## Rgs8 (Regulator of G-protein signaling 8), Rattus norvegicus

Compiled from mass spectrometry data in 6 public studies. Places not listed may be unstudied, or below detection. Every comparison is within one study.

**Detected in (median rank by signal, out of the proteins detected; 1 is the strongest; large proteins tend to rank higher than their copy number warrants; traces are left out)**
- cerebellum molecular layer; no. 970 of 5100 (1 study)
- cerebellar white matter; no. 2000 of 4900 (1 study)
- cerebral cortex; no. 2100 of 3900 (1 study)
- brain; no. 3300 of 6100 (2 studies, 2000 to 4600)
- hippocampus; no. 5800 of 8900 (2 studies, 5300 to 6300)